# Schizosaccharomyces pombe SPAC977.14c, Putative aryl-alcohol dehydrogenase C977.14c

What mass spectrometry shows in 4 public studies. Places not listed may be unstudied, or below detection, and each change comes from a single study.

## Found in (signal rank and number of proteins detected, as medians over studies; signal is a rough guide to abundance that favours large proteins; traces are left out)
- cultured cells; rank 330 of 2400 (3 studies, 160 to 380)

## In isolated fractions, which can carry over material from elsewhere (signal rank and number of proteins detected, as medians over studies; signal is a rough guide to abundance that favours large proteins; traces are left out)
- cultured cells, culture medium; rank 170 of 2800 (1 study)

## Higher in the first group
- fission yeast p41-nmt1:slp1 cells grown in EMM | thiamine (6 h, slp1 repression) vs 0 h | 1.5× (n=4)
- culture medium of Schizosaccharomyces pombe cells grown in defined synthetic medium for 12 h | phosphate starvation for 12 h vs phosphate-replete medium | 3.2× (n=3)